## Mus musculus Dhodh – Dihydroorotate dehydrogenase (quinone), mitochondrial [O35435]

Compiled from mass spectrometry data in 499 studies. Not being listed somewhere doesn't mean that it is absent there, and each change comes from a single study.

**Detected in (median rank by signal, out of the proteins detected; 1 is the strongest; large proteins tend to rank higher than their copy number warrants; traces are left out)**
- circle of Willis: rank 340 of 4000 (1 study)
- cardiomyocytes: rank 790 of 5800 (2 studies, 780 to 800)
- late 1-cell embryo: rank 820 of 5200 (2 studies, 800 to 850)
- late 2-cell embryo: rank 820 of 5200 (2 studies, 810 to 830)
- MII oocytes: rank 880 of 5200 (3 studies, 880 to 1500)
- immortalized macrophages: rank 950 of 4900 (1 study)
- liver-recruited macrophages: rank 960 of 4600 (1 study)
- brown adipose tissue: rank 960 of 4300 (11 studies, middle half 840 to 1100)
- muscle-tendon junction: rank 910 of 3400 (1 study)
- 4-cell embryo: rank 960 of 3600 (2 studies, 820 to 1100)
- left ventricle: rank 1100 of 4700 (6 studies, 900 to 1400)
- cortical cultures (Mus musculus with Human alphaherpesvirus 1): rank 1000 of 4100 (1 study)
- heart left ventricle: rank 930 of 3200 (6 studies, 780 to 1400)
- left atrium: rank 1200 of 5300 (2 studies, 940 to 1500)
- skeletal muscle fibers: rank 730 of 1800 (1 study)
- 8-cell embryo: rank 1100 of 3900 (2 studies, 820 to 1300)
- Neuro-2a cells: rank 1300 of 5200 (4 studies, 1000 to 2200)
- Hepa 1-6 cells: rank 1500 of 7800 (1 study)
- cortical cultures: rank 1200 of 4200 (1 study)
- right ventricle: rank 1200 of 4800 (4 studies, 870 to 1400)
- LM3 cells: rank 1400 of 5800 (1 study)
- tendon: rank 980 of 3000 (2 studies, 280 to 1700)
- right atrium: rank 1300 of 5500 (2 studies, 950 to 1700)
- kidney tubules: rank 1400 of 6100 (2 studies, 1300 to 1500)
- heart infarct border zone: rank 1000 of 2900 (1 study)
- oocytes: rank 1100 of 3600 (5 studies, 990 to 2600)
- colon epithelium (Mus musculus with Citrobacter rodentium): rank 1500 of 6300 (1 study)
- heart: rank 1200 of 4000 (28 studies, middle half 1100 to 1700)
- cortex: rank 1700 of 6700 (1 study)
- CGR8 cells: rank 1600 of 6000 (1 study)
- Y1 cells: rank 1300 of 3400 (1 study)
- jejunum: rank 1900 of 7600 (2 studies, 1300 to 2600)
- BV-2 cells: rank 1700 of 6200 (3 studies, 1200 to 2200)
- dentate gyrus: rank 1500 of 4700 (1 study)
- blastocyst: rank 1500 of 4400 (3 studies, 1000 to 1800)
- small intestine epithelium: rank 1600 of 4900 (1 study)
- embryo: rank 1700 of 5400 (2 studies, 1200 to 2100)
- 1-cell embryo: rank 1100 of 2500 (1 study)
- retinal progenitor cells: rank 1600 of 4700 (1 study)
- 2-cell embryo: rank 1100 of 2200 (1 study)
- C2C12 myotubes: rank 1600 of 4700 (2 studies, 1500 to 1800)
- oocytes and preimplantation embryos: rank 1200 of 2600 (1 study)
- primary neurons: rank 2300 of 9200 (1 study)
- adipose tissue: rank 1900 of 6500 (1 study)
- Th2 cells: rank 2000 of 7100 (1 study)
- nucleus accumbens: rank 1800 of 5400 (1 study)
- IMG microglial cells: rank 2200 of 7700 (2 studies, 1900 to 2400)
- soleus muscle: rank 1700 of 4800 (3 studies, 1500 to 2400)
- cultured hippocampal neurons: rank 1700 of 4400 (1 study)
- embryonic stem cells: rank 1800 of 4900 (26 studies, middle half 1400 to 2200)
- intestinal crypts: rank 1500 of 3800 (2 studies, 1400 to 1700)
- hippocampal neurons: rank 2200 of 7300 (2 studies, 2100 to 2200)
- hematopoietic progenitor cells: rank 2100 of 6600 (1 study)
- CLU177 cells: rank 1700 of 4100 (1 study)
- blood progenitor cells: rank 2400 of 8300 (1 study)
- diaphragm: rank 2100 of 6100 (1 study)
- splenic red pulp macrophages: rank 2100 of 6400 (1 study)
- hepatocytes: rank 2300 of 7100 (2 studies, 1800 to 2800)
- sperm: rank 1800 of 4200 (3 studies, 1100 to 2200)
- mixed forebrain culture: rank 1600 of 3300 (1 study)
- Ba/F3 cells: rank 2000 of 5300 (2 studies, 1900 to 2100)
- intestinal organoids: rank 2000 of 5300 (2 studies, 1700 to 2300)
- superior mesenteric artery: rank 1400 of 2400 (1 study)
- activated CD4+ T cells: rank 1900 of 4600 (2 studies, 1800 to 2000)
- spinal cord neural stem cells: rank 2000 of 5400 (1 study)
- kidney: rank 2000 of 5200 (21 studies, middle half 1800 to 2400)
- gastric epithelial cells: rank 1800 of 4400 (1 study)
- reprogrammed hepatocytes: rank 1700 of 3800 (1 study)
- peritoneal macrophages: rank 2300 of 6800 (1 study)
- Purkinje cells: rank 1500 of 2600 (1 study)
- Pfa1 cells: rank 1800 of 4100 (1 study)
- glomerulus: rank 2100 of 5100 (4 studies, 1800 to 2100)
- MIN6 cells: rank 2600 of 8300 (1 study)
- frontal cortex: rank 2100 of 5400 (2 studies)
- immortalized bone marrow-derived macrophages: rank 2100 of 5100 (3 studies, 1900 to 2600)
- cerebral microvessels: rank 1400 of 2300 (1 study)
- pancreatic islets: rank 2500 of 7200 (4 studies, 1400 to 3100)
- gastruloids: rank 2100 of 5000 (1 study)
- preosteoclasts: rank 2200 of 5600 (1 study)
- bEnd.3 cells: rank 2200 of 5300 (2 studies, 2100 to 2200)
- brain: rank 2300 of 6000 (25 studies, middle half 2100 to 2900)
- striatum: rank 2300 of 6100 (6 studies, 1200 to 3900)
- proximal colon: rank 2300 of 5900 (1 study)
- colon epithelial cells: rank 2100 of 4700 (5 studies, 1300 to 2200)
- corpus callosum: rank 2200 of 5100 (2 studies, 2000 to 2400)
- skeletal muscle: rank 1900 of 3700 (10 studies, middle half 1500 to 2400)
- quadriceps muscle: rank 2000 of 4000 (1 study)
- cytotoxic T cells: rank 2500 of 6600 (5 studies, 1900 to 2600)
- BMA3.1A7 cells: rank 2300 of 5500 (1 study)
- distal colon: rank 2400 of 6000 (1 study)
- J774A.1 cells: rank 2400 of 5900 (1 study)
- blood myeloid cells: rank 2400 of 6000 (1 study)
- Th17 cells: rank 2400 of 6000 (1 study)
- cerebellum: rank 2500 of 6300 (6 studies, 1900 to 2900)
- small intestine: rank 2400 of 6000 (2 studies, 1500 to 3400)
- kidney glomerulus: rank 3000 of 8800 (1 study)
- ML-1 cells: rank 2700 of 7000 (1 study)
- intestinal epithelial cells: rank 2800 of 7300 (1 study)
- E0771 cells: rank 2500 of 6000 (1 study)
- mast cells: rank 2600 of 6600 (1 study)
- hippocampus: rank 2300 of 5200 (25 studies, middle half 1900 to 2700)
- bone marrow-derived dendritic cells: rank 1700 of 2600 (1 study)
- intestine: rank 2600 of 6000 (4 studies, 1300 to 4600)
- lung fibroblasts: rank 2800 of 7100 (1 study)
- microglia: rank 2500 of 6000 (3 studies, 1300 to 3700)
- forebrain excitatory neurons: rank 2300 of 4700 (1 study)
- testis: rank 2900 of 7800 (4 studies, 1100 to 4600)
- thalamus: rank 3100 of 8800 (1 study)
- cerebral cortex: rank 2700 of 6500 (10 studies, middle half 2200 to 3100)
- AML cells: rank 2500 of 5600 (1 study)
- fetal liver HSPCs: rank 1900 of 3300 (1 study)
- RAW264.7 cells: rank 2400 of 5100 (4 studies, 220 to 3500)
- N9 microglia: rank 2700 of 6300 (1 study)
- ovary: rank 2800 of 6900 (2 studies, 2100 to 3400)
- mIMCD-3 cells: rank 2400 of 5100 (2 studies, 1900 to 2900)
- ileum: rank 2600 of 6100 (1 study)
- activated splenocytes: rank 2400 of 5000 (1 study)
- AML12 cells: rank 2600 of 5800 (2 studies, 2400 to 2700)
- subcutaneous adipose tissue: rank 3200 of 8700 (1 study)
- epididymal white adipose tissue: rank 2500 of 5500 (4 studies, 2100 to 5100)
- aorta: rank 2200 of 4200 (2 studies, 2100 to 2400)
- neuroblastoma tumor: rank 3100 of 8200 (2 studies, 2900 to 3400)
- small cell lung cancer cells: rank 2600 of 5700 (1 study)
- CD8+ T cells: rank 2800 of 6700 (12 studies, middle half 2500 to 3400)
- pluripotent stem cells: rank 2900 of 7000 (1 study)
- gonadal white adipocytes: rank 3100 of 7600 (1 study)
- forebrain: rank 3000 of 7600 (1 study)
- lymph node T cells: rank 3000 of 7000 (1 study)
- NSC-34 cells: rank 2800 of 6300 (1 study)
- fibroblasts: rank 2900 of 6400 (2 studies, 2400 to 3300)
- pancreatic cancer organoids: rank 2600 of 5100 (1 study)
- neural stem cells: rank 2900 of 6500 (2 studies, 2500 to 3400)
- hepatoma cells: rank 3400 of 8600 (1 study)
- gastrocnemius muscle: rank 2200 of 3800 (2 studies, 1900 to 2600)
- bone marrow inflammatory monocytes: rank 3000 of 6700 (1 study)
- visceral adipose tissue: rank 3400 of 8700 (1 study)
- T cells: rank 3000 of 6800 (2 studies, 2500 to 3500)
- C2C12 cells: rank 2900 of 6100 (2 studies, 2400 to 3300)
- activated B cells: rank 3200 of 7800 (2 studies, 2600 to 3900)
- hypothalamus: rank 3000 of 6700 (4 studies, 2500 to 3300)
- head: rank 2800 of 5800 (1 study)
- full-grown oocytes: rank 2100 of 3200 (2 studies, 1400 to 2800)
- tibialis anterior muscle: rank 2000 of 3000 (1 study)
- liver: rank 2800 of 5400 (53 studies, middle half 2400 to 3200)
- primary myoblasts: rank 2700 of 5000 (2 studies, 1800 to 3600)
- MutuDC cells: rank 3000 of 6400 (1 study)
- preCFU-E bone marrow progenitors: rank 2500 of 4400 (1 study)
- GT1-7 cells: rank 2300 of 3700 (1 study)
- embryonic fibroblasts: rank 3100 of 6500 (15 studies, middle half 2700 to 3400)
- brain endothelial cells: rank 2900 of 5500 (3 studies, 2100 to 3200)
- cancer-associated fibroblasts: rank 2900 of 5500 (1 study)
- colon: rank 3500 of 8200 (4 studies, 2200 to 4200)
- cortical neurons (Mus musculus with West Nile virus): rank 2700 of 4800 (1 study)
- KPK cells: rank 2400 of 3700 (1 study)
- osteoclasts: rank 2300 of 3500 (1 study)
- large intestine: rank 3300 of 7300 (1 study)
- somites: rank 3400 of 7500 (1 study)
- glomeruli: rank 3900 of 9700 (1 study)
- cortical neurons: rank 3100 of 6000 (5 studies, 1900 to 3300)
- gonadal adipose tissue: rank 3200 of 6400 (1 study)
- forearm bone: rank 3200 of 6400 (1 study)
- bone marrow-derived macrophages: rank 3200 of 6300 (5 studies, 2800 to 3600)
- KP-1 cells: rank 2400 of 3600 (1 study)
- liver endothelial cells: rank 2500 of 4100 (1 study)
- spinal cord stem cell cultures: rank 2800 of 4900 (1 study)
- posterior presomitic mesoderm: rank 3400 of 7400 (1 study)
- T-cell blasts: rank 2600 of 4100 (1 study)
- stomach: rank 3600 of 7700 (3 studies, 3000 to 3600)
- induced regulatory T cells: rank 2500 of 3800 (1 study)
- spleen: rank 3600 of 7800 (8 studies, middle half 2900 to 3900)
- muscle: rank 2400 of 3500 (1 study)
- anterior presomitic mesoderm: rank 3600 of 7500 (1 study)
- pelvis: rank 3200 of 6100 (1 study)
- cardiac outflow tract: rank 3200 of 6200 (1 study)
- NIH-3T3 cells: rank 3100 of 5700 (5 studies, 2200 to 4100)
- bone marrow monocytes: rank 2600 of 4100 (1 study)
- neural retina: rank 3300 of 6200 (2 studies, 3100 to 3400)
- prefrontal cortex: rank 3300 of 6200 (3 studies, 3100 to 3400)
- retina: rank 3200 of 5800 (5 studies, 2500 to 4000)
- astrocytes: rank 3500 of 6800 (2 studies)
- B16-F10 cells: rank 3600 of 7400 (1 study)
- bone marrow: rank 3800 of 7600 (2 studies, 3500 to 4100)
- femur: rank 3400 of 6200 (1 study)
- macrophages: rank 3200 of 5500 (2 studies)
- spermatogonia: rank 3400 of 5900 (2 studies, 2700 to 4000)
- embryonic cerebral cortex: rank 3500 of 6200 (2 studies, 2500 to 4400)
- lung adenocarcinoma cells: rank 3300 of 5500 (1 study)
- CD4+ T cells: rank 3700 of 7200 (4 studies, 3300 to 4000)
- thymus: rank 4000 of 7800 (3 studies, 2400 to 4100)
- mini-oocytes: rank 3500 of 6000 (1 study)
- pancreas: rank 4000 of 7400 (2 studies, 3500 to 4400)
- subcutaneous white adipose tissue: rank 3600 of 6100 (3 studies, 3200 to 3900)
- dorsal root ganglion: rank 4100 of 7900 (3 studies, 1700 to 4300)
- B16 cells: rank 3500 of 5600 (1 study)
- liver sinusoidal endothelial cells: rank 3800 of 6500 (1 study)
- tenocytes: rank 3700 of 6200 (1 study)
- B cells: rank 4000 of 7000 (2 studies, 3700 to 4200)
- thoracic aorta: rank 4200 of 7900 (1 study)
- pericytes: rank 3400 of 5000 (1 study)
- cultured microglia: rank 4000 of 7000 (1 study)
- mammary xenograft tumor (Homo sapiens with Mus musculus): rank 4300 of 8100 (1 study)
- LLC cells: rank 3500 of 5500 (1 study)
- MH22a cells: rank 3800 of 6300 (1 study)
- cortical astrocytes: rank 3900 of 6500 (1 study)
- sciatic nerve: rank 4000 of 7000 (3 studies, 1500 to 4500)
- paw skin: rank 4000 of 6900 (2 studies, 3900 to 4100)
- lung: rank 4000 of 6800 (10 studies, middle half 3900 to 4200)
- spermatocytes: rank 4400 of 7000 (1 study)
- pancreatic cancer cells: rank 5000 of 7100 (1 study)
- spinal cord macrophages: rank 5400 of 8400 (1 study)

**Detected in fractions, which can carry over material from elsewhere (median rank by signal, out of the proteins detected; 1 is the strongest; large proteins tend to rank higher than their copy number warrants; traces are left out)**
- brown adipocytes, mitochondria: rank 360 of 3200 (1 study)
- heart, membranes: rank 500 of 4900 (1 study)
- heart, integral membranes: rank 290 of 1100 (1 study)
- mesothelial cells, membranes: rank 700 of 6000 (1 study)
- kidney, integral membranes: rank 390 of 1700 (1 study)
- hippocampus, autophagic vesicles: rank 400 of 1800 (1 study)
- brown adipose tissue, mitochondria: rank 340 of 1200 (5 studies, 180 to 520)
- heart, mitochondria: rank 370 of 1300 (3 studies, 210 to 430)
- bone marrow, membranes: rank 980 of 8500 (1 study)
- embryonic stem cells, nuclear extract: rank 710 of 3800 (1 study)
- liver, mitochondria: rank 520 of 2000 (1 study)
- embryonic stem cells, nucleus: rank 1300 of 6700 (1 study)
- brain, membranes: rank 1100 of 4300 (2 studies, 970 to 1300)
- brain, synaptoneurosomes: rank 1200 of 4300 (1 study)
- brain microvessels, microvascular fragments: rank 2200 of 9100 (1 study)
- hippocampus, synaptosomes: rank 2400 of 8100 (1 study)

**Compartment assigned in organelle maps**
- mitochondrion: cortical neurons, kidney, liver, tibialis anterior muscle, E14TG2a cells

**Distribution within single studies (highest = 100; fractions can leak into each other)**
- brown adipose tissue mitochondria 100, heart mitochondria 82, liver mitochondria 64, kidney mitochondria 45
- kidney 100, lung 70, thymus 14, spleen 11
- skeletal muscle 100, muscle-tendon junction 92, tendon 41
- BV-2 cells 100, cultured microglia 14, microglia 12
- heart 100, brain 46, skeletal muscle 45, kidney 45, down to liver 26
- sciatic nerve 100, dorsal spinal cord 45, paw skin 21, dorsal root ganglion 20
- fractions of 4T1 cells: motile vesicles 100, blebbisomes 51, 2800 g pellet 35, large extracellular vesicles 6, down to small extracellular vesicles 1

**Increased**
- LPS + IL-4 stimulation vs naive, in primary B cells from mouse lymph nodes, activated in culture: 2.6× (n=3)
- activated vs naive, in primary B cells from mouse lymph nodes: 2.2× (n=3)
- LPS and IL-4 (24 h) vs naive, in CD19+ B cells sorted from lymph nodes of adult C57BL/6 mice: 1.8× (n=3)
- anti-CD40 + IL-4 (40 h) vs naive, in B cells purified from lymph nodes of adult C57BL/6 mice: 3.3× (n=3)
- anti-IgM (40 h) vs naive, in B cells purified from lymph nodes of adult C57BL/6 mice: 2.1× (n=3)
- anti-IgM + anti-CD40 (40 h) vs naive, in B cells purified from lymph nodes of adult C57BL/6 mice: 2.5× (n=3)
- anti-IgM + anti-CD40 + IL-4 (40 h) vs naive, in B cells purified from lymph nodes of adult C57BL/6 mice: 3.4× (n=3)
- anti-IgM + IL-4 (40 h) vs naive, in B cells purified from lymph nodes of adult C57BL/6 mice: 3.8× (n=3)
- 4 weeks vs 1 week of age, in brain of C57BL/6J mice: 1.5× (n=9)
- sorafenib vs DMSO, in C2C12 mouse myotubes: 1.9× (n=3)
- CD3/CD28 activation for 24 h vs non-stimulated, empty vector, in primary CD4+ T cells from mice transduced with an empty vector: 1.7× (n=4)
- CD3/CD28 activation for 48 h vs non-stimulated, empty vector, in primary CD4+ T cells from mice transduced with an empty vector: 2× (n=4)
- CD3/CD28 stimulation for 48 h vs not stimulated, Foxk1 knockout, in CD8+ T cells from wild-type mice: 2.4× (n=4)
- CYLD-deficient vs wild-type, day 4 of reprogramming, in mouse embryonic fibroblasts and early iPSC colonies during reprogramming with Yamanaka factors: 1.9× (n=3)
- day 3 vs day 0 of reprogramming, wild-type, in mouse embryonic fibroblasts and early iPSC colonies during reprogramming with Yamanaka factors: 2.7× (n=3)
- day 3 vs day 0 of reprogramming, CYLD-deficient, in mouse embryonic fibroblasts and early iPSC colonies during reprogramming with Yamanaka factors: 2.8× (n=3)
- COX10 knockout vs wild type, in gastrocnemius muscle of adult male mice: 3× (n=3)
- type 2 diabetes (DMSO vehicle) vs healthy control, in hippocampus of adult mice: 2.4× (n=4)
- 4 weeks vs 1 week of age, in kidney of C57BL/6J mice: 1.7× (n=10)
- IMT vs vehicle, both on a chow diet, in liver tissue of adult male C57BL/6N mice on a chow diet: 1.6× (n=3)
- IMT vs vehicle, both on a high-fat diet, in liver tissue of adult male C57BL/6N mice on a high-fat diet: 1.8× (n=3)
- IMT vs vehicle, both on a chow diet, in ultrapure mitochondria isolated from liver of adult male C57BL/6N mice on a chow diet: 1.8× (n=3)
- IMT vs vehicle, both on a high-fat diet, in ultrapure mitochondria isolated from liver of adult male C57BL/6N mice on a high-fat diet: 2× (n=3)
- high-fat diet alternating with ketogenic diet vs high-fat diet alone, in liver of adult male C57BL/6J mice: 2.1× (n=2)
- liver-specific Lonp1 knockout vs wild type, in liver of mice: 3× (n=3)
- 32 °C vs 37 °C, both in 350 mOsm/l medium, in quiescent primary lung fibroblasts from mice, grown to confluence in culture: 1.4× (n=2)
- Ndufs4 knockout vs non-targeting control, in allograft tumors of mouse melanoma cells grown in C57BL/6 mice: 2× (n=4)
- Mettl9 knockout vs wild type, in neural stem cells differentiated in culture from mouse E14 embryonic stem cells: 2× (n=3)
- postnatal day 15 vs day 10, in oocytes isolated from mouse ovaries: 2.2× (n=6)
- 24 h 2D culture of primary hepatocytes vs whole liver, in primary hepatocytes isolated from liver of adult male C57BL/6NTac mice and 2D-cultured vs liver of adult male C57BL/6NTac mice: 1.7× (n=8)
- cold (5 °C) vs thermoneutral (30 °C), 3 weeks, in subcutaneous white adipose tissue of male C57BL/6J mice: 3.5× (n=5)
- Mov10l1 conditional knockout vs littermate control, in testes of adult mice: 2.5× (n=5)
- 5% protein vs 20% protein diet, both high-carbohydrate, wild type, in white adipose tissue of mice: 2× (n=4)

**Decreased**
- Myc knockout vs control, in splenic follicular B cells from mice, sorted and activated in culture with anti-IgM and IL-4 for 24 h: 1.7× (n=3)
- rapamycin vs no rapamycin, both with anti-IgM + anti-CD40 + IL-4, in primary B cells from mouse lymph nodes, activated in culture: 2.7× (n=3)
- Usp30 knockout vs wild type, IL-2 maintained, in in vitro activated cytotoxic T lymphocytes from mouse, maintained in IL-2: 3.5× (n=4)
- Usp30 knockout vs wild type, both restimulated with anti-CD3 for 4.5 h, in in vitro activated cytotoxic T lymphocytes from mouse, maintained in IL-2: 2.9× (n=4)
- Usp30 knockout vs wild type, both restimulated with anti-CD3 for 4.5 h plus cycloheximide, in in vitro activated cytotoxic T lymphocytes from mouse, maintained in IL-2: 2.8× (n=4)
- serum/LIF steady state vs 2iL ground state, in mouse E14Tg2a embryonic stem cells: 2.2× (n=3)
- 2iL to serum/LIF for 1 day vs 2iL, in mouse E14Tg2a embryonic stem cells: 1.9× (n=3)
- 50 nM rapamycin (40 h) vs DMSO in control cells, in mouse EPP2 pancreatic cancer cells with doxycycline-induced Cas9: 1.5× (n=5)
- 50 nM rapamycin (40 h) vs DMSO in Ctu1 knockout cells, in mouse EPP2 pancreatic cancer cells with doxycycline-induced Cas9: 1.5× (n=5)
- 50 nM rapamycin (40 h) vs DMSO in Elp3 knockout cells, in mouse EPP2 pancreatic cancer cells with doxycycline-induced Cas9: 1.6× (n=5)
- Bud23 knockout (Mck-Cre) vs Cre-negative littermate control, in hearts of 26-day-old Bud23 fl/fl mice: 1.7× (n=3)
- heterozygous Chchd10 mutant knock-in vs wild type, in heart tissue of mice: 2.1× (n=4)
- Rbm20 P635L knock-in vs wild type, in NP-40 soluble fraction of left ventricles of 14-17 week old mice: 1.4× (n=6)
- Rbm20 R636Q knock-in vs wild type, in NP-40 soluble fraction of left ventricles of 14-17 week old mice: 1.7× (n=6)
- LPS (6 h) vs untreated, in immortalized mouse macrophages (wild type): 1.6× (n=3)
- LPS (24 h) vs untreated, in immortalized mouse macrophages (wild type): 1.5× (n=3)
- high-fat diet, L-NAME and chronic hypoxia vs standard chow diet, in left ventricle of adult mice: 1.5× (n=5)
- high-fat diet vs normal chow diet, in liver of adult male C57BL/6J mice: 1.8× (n=2)
- hepatocyte-specific Atg7 knockout vs control, in cytoplasmic fraction of livers from 3-month-old C57BL/6 mice: 2.1×
- beta-cell Vps41 knockout vs floxed control, in pancreatic islets of female mice: 2× (n=3)
- early diplotene vs late pachytene spermatocytes, in sorted male germ cells from mouse testis: 1.7× (n=3)
- smooth muscle-specific LRP1 knockout vs wild type, in superior mesenteric artery of 14-week-old mice: quantified only in wild type (n=4)

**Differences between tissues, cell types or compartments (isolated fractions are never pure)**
- MoVes vs small EVs, in extracellular vesicles from mouse 4T1 breast cancer cells: 130× higher (n=3)
- MoVes vs large EVs, in extracellular vesicles from mouse 4T1 breast cancer cells: 13× higher (n=3)
- dorsal spinal cord vs dorsal root ganglia, in Mus musculus: 2.3× higher (n=6)
- kidney vs brain, in Mus musculus: 1.3× higher (n=2)
- lung vs kidney, in Mus musculus: 1.6× lower (n=3)
- pDC vs cDC1, in Mus musculus: 1.9× higher (n=4)
- preCFU-E vs preMegE, both wild type, in Mus musculus: 1.5× higher (n=3)
- right atrium vs right ventricle, in heart tissue of mice: 1.6× lower (n=3)
- tendon vs central muscle, in soleus muscle of mice, dissected into parts: 2.5× lower (n=4)
- tendon vs muscle-tendon junction, in soleus muscle of mice, dissected into parts: 2.4× lower (n=4)